== CACNA1H – Voltage-dependent T-type calcium channel subunit alpha-1H in Homo sapiens ==

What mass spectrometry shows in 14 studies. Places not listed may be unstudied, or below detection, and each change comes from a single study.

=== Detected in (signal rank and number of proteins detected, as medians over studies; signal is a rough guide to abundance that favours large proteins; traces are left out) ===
- hCMEC/D3 cells: rank 1300 of 3200 (1 study)
- cardiac organoids: rank 2100 of 3900 (1 study)
- NCI-H292 cells: rank 3100 of 6000 (1 study)
- iPSC-derived neural cells: rank 4700 of 8300 (1 study)
- mesenchymal stem cells: rank 4300 of 6300 (1 study)

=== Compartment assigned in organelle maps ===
- endoplasmic reticulum (UniProt gives cell membrane): iNeurons

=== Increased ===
- Torin plus ATR inhibitor vs Torin alone — cultured human cells (FamB set) — 2.7-fold (n=4)
- Ngn2-induced neurons (18 days) vs hiPSCs — human hiPSC-derived Ngn2-induced neurons vs human hiPSCs — 4.2-fold (n=2)
- day 2 vs day 0 of neuronal differentiation — H9 human embryonic stem cells differentiating into induced neurons by NGN2 induction — 1.7-fold (n=2)
- day 4 vs day 0 of neuronal differentiation — H9 human embryonic stem cells differentiating into induced neurons by NGN2 induction — 1.7-fold (n=2)
- day 6 vs day 0 of neuronal differentiation — H9 human embryonic stem cells differentiating into induced neurons by NGN2 induction — 2.1-fold (n=2)
- day 8 vs day 0 of neuronal differentiation — H9 human embryonic stem cells differentiating into induced neurons by NGN2 induction — 3.2-fold (n=2); this study has 2 more such comparisons
- day 7 of neuronal induction vs undifferentiated iPSCs — human iPSC-derived cells carrying doxycycline-inducible NGN2, cultured feeder-free — quantified only in Day 7 neurons (n=3)
- day 14 of neuronal induction vs undifferentiated iPSCs — human iPSC-derived cells carrying doxycycline-inducible NGN2, cultured feeder-free — quantified only in Day 14 neurons (n=3)

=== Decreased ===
- iPSC 201B7 vs parental dermal fibroblasts — human induced pluripotent stem cells 201B7 vs human dermal fibroblasts HDF1388 in culture — 4.4-fold (n=3)
- HSV-1 (MOI 0.1, 5 days) vs mock infection — human iPSC-derived (KOLF2.1J) neurons differentiated for 21 days — quantified only in mock 5 d (n=3)

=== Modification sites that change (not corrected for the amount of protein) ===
- S1099 phosphorylation (O95180): 10% serum (10 min) vs untreated — human ML-1 cells — 6.1-fold lower (n=4)
- S1587 phosphorylation (O95180): 10% serum (10 min) vs untreated — human ML-1 cells — 2.6-fold higher (n=4)
- S2231 phosphorylation (O95180): 10% serum (10 min) vs untreated — human ML-1 cells — 4.4-fold lower (n=4)
- S758 phosphorylation (O95180): 8 days vs 0 min of differentiation — human pluripotent stem cells differentiating into cerebral organoids — 1.6-fold higher (n=4)
- T1588 phosphorylation (O95180): 10% serum (10 min) vs untreated — human ML-1 cells — 2.5-fold higher (n=4)
- T751 phosphorylation (O95180): 10% serum (10 min) vs untreated — human ML-1 cells — 4.5-fold lower (n=4)